ANKS1B Ankyrin repeat and sterile alpha motif domain containing 1B, Sus scrofa

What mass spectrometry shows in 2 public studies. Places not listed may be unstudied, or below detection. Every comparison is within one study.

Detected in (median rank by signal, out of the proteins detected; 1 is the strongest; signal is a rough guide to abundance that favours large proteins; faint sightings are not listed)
  pancreatic ductal organoids	rank 920 of 8300 (1 study)
  caudate nucleus	rank 1000 of 5100 (1 study)
  cerebral cortex	rank 2700 of 4600 (1 study)